Title: LOC123147857 (Reticulon-like protein), Triticum aestivum

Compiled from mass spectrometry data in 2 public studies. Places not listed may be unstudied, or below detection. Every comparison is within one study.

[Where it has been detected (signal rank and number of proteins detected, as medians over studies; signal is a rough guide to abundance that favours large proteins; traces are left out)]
  wheat flour; no. 370 of 1900 (1 study)
  sourdough (microbial community with Triticum aestivum); no. 970 of 2500 (1 study)
  root; no. 2700 of 6100 (1 study)